RPS6KA1 – Ribosomal protein S6 kinase, Chlorocebus sabaeus

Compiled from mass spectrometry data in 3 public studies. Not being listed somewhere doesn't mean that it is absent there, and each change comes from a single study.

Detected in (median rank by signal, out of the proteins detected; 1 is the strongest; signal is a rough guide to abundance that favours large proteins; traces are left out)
COS-7 cells	#2500 of 7900 (1 study)
Vero E6 cells (Chlorocebus sabaeus with Severe acute respiratory syndrome coronavirus 2)	#2100 of 5300 (2 studies, 1700 to 2500)
Vero E6 cells	#2600 of 6100 (1 study)